== PF3D7_0929600 – G2 protein, putative, Plasmodium falciparum ==

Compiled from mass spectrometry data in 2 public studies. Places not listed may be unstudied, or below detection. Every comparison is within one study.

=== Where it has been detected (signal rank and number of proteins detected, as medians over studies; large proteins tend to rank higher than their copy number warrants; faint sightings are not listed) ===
• gametocytes | #2900 of 4300 (1 study)

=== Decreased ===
• Plasmodium falciparum gametocytes in cultured human red blood cells; GD1 knockout vs wild type, day 3: 2× (n=5)
• Plasmodium falciparum gametocytes in cultured human red blood cells; GD1 knockout vs wild type, day 5: 2.3× (n=5)

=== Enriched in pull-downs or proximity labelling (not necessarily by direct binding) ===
• streptavidin pull-downs from Plasmodium falciparum PfPhIL1-BirA-GFP blood-stage parasites vs streptavidin pull-downs from Plasmodium falciparum 3D7 blood-stage parasites; PhIL1-BirA-GFP with biotin vs wild-type 3D7 with biotin: 4.6× (n=2)